5'-3' exoribonuclease (xrn2) in Danio rerio

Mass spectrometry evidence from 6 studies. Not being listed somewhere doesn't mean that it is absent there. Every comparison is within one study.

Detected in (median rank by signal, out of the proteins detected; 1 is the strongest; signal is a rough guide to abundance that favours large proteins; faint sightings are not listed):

- liver	no. 1500 of 5200 (1 study)
- PAC2 cells	no. 1700 of 6400 (1 study)
- atrium	no. 1800 of 5300 (1 study)
- larva	no. 890 of 1300 (1 study)
- larval trunk	no. 2000 of 5700 (1 study)
- ventricle	no. 1900 of 5000 (1 study)
- endothelial cells	no. 1300 of 2000 (1 study)